**Small polar metabolites in human tear fluid collected on Schirmer strips from women in Pakistan**

Tear fluid was collected on Schirmer strips from women of reproductive age in northwest Pakistan. They were enrolled in a trial of zinc-biofortified wheat flour. These samples come from the baseline visit, taken after two weeks on standard, non-biofortified flour. Metabolites were extracted from the strips in cold methanol and quantified with a targeted commercial LC-MS/MS panel of amino acids, biogenic amines and related small molecules.

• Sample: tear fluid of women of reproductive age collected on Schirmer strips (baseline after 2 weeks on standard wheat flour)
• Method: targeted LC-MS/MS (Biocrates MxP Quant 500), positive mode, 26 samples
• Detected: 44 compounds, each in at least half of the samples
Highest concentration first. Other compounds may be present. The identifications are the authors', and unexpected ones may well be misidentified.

| rank | molecule | seen in |
| --- | --- | --- |
| 1 | Taurine | 26/26 |
| 2 | Glutamic acid | 26/26 |
| 3 | Glycine | 26/26 |
| 4 | Serine | 26/26 |
| 5 | Alanine | 20/26 |
| 6 | Aspartic acid | 26/26 |
| 7 | Creatinine | 26/26 |
| 8 | Glutamine | 25/26 |
| 9 | Proline | 26/26 |
| 10 | Leucine | 26/26 |
| 11 | Threonine | 26/26 |
| 12 | Isoleucine | 26/26 |
| 13 | Methionine | 26/26 |
| 14 | Valine | 21/26 |
| 15 | Tyrosine | 26/26 |
| 16 | Citrulline | 26/26 |
| 17 | 2-Aminobutyric acid | 26/26 |
| 18 | Asparagine | 26/26 |
| 19 | Betaine | 26/26 |
| 20 | Histidine | 26/26 |
| 21 | Kynurenine | 26/26 |
| 22 | trans-4-Hydroxyproline | 26/26 |
| 23 | Methionine sulfoxide | 26/26 |
| 24 | Arginine | 18/26 |
| 25 | DOPA | 26/26 |
| 26 | Sarcosine | 26/26 |
| 27 | Prolinebetaine | 26/26 |
| 28 | Homocysteine | 26/26 |
| 29 | Phenylalanine | 18/26 |
| 30 | Tryptophan | 26/26 |
| 31 | TMAO | 26/26 |
| 32 | Carnosine | 26/26 |
| 33 | Trigonelline | 26/26 |
| 34 | ADMA | 26/26 |
| 35 | Cysteine | 24/26 |
| 36 | Tryptophan betaine | 25/26 |
| 37 | 5-Aminovaleric acid | 26/26 |
| 38 | Phenylacetylglutamine | 24/26 |
| 39 | Anserine | 26/26 |
| 40 | Homoarginine | 25/26 |
| 41 | Cystine | 26/26 |
| 42 | 3-Methylhistidine | 19/26 |
| 43 | 1-Methylhistidine | 25/26 |
| 44 | SDMA | 25/26 |

Taurine tops the list, followed by glutamate, glycine and other free amino acids, a pattern typical of the small-molecule composition of tears. Diet-derived compounds such as trigonelline, proline betaine and tryptophan betaine are also detected. Schirmer strip collection tends to stimulate reflex tearing, so levels may differ from those in basal tear fluid.